== Tc00.1047053509179.20 (Macro domain-containing protein), Trypanosoma cruzi ==

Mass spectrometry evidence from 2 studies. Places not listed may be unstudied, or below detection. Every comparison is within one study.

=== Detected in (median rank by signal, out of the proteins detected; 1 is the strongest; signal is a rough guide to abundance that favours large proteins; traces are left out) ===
• cultured cells  no. 1100 of 1900 (1 study)
• cultured cells  no. 1300 of 1900 (1 study)
• epimastigotes  no. 3000 of 7500 (1 study)